# Virotrap interactors of the UBAC1 N-terminal proteoform versus full-length UBAC1 in human HEK293T cells

UBAC1 is a ubiquitin-associated domain protein that forms, with RNF123, the KPC ubiquitin ligase complex that targets substrates for proteasomal degradation. Each bait was fused to HIV-1 GAG and packed into virus-like particles that bud from transfected HEK293T cells, which were then captured from the medium through a FLAG-tagged envelope protein. The full-length protein is compared with an N-terminal proteoform from the same gene.

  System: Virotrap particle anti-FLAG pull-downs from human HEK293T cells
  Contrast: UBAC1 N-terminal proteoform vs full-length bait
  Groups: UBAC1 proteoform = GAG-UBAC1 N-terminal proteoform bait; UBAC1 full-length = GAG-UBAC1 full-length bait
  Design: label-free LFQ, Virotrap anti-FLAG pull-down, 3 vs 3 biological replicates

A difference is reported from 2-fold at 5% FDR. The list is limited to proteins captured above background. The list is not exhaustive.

Of 473 proteins compared, 1 was higher and 2 lower in “UBAC1 proteoform” than in “UBAC1 full-length”.

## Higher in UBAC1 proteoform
  DDX20	2.6x, 3/3 agree

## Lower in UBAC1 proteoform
  HSPB1	2.8x, 3/3 agree
  VCP	2.6x, 3/3 agree

The two forms pull down nearly the same proteins. The full-length bait retains more of the small heat shock protein HSPB1 and of VCP, while the RNA helicase DDX20 is higher with the proteoform.